## Proteus mirabilis arnA – Bifunctional polymyxin resistance protein ArnA

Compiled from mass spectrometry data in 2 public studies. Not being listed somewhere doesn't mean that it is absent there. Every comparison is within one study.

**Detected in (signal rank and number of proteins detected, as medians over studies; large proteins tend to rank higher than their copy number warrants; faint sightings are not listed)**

- cultured cells [no. 24 of 1700 (1 study)]
- biofilm (Proteus mirabilis with Escherichia coli) [no. 420 of 5300 (1 study)]
- biofilm (Proteus mirabilis with Enterococcus faecalis) [no. 420 of 5000 (1 study)]
- biofilm (Proteus mirabilis with Escherichia coli with Enterococcus faecalis) [no. 460 of 5700 (1 study)]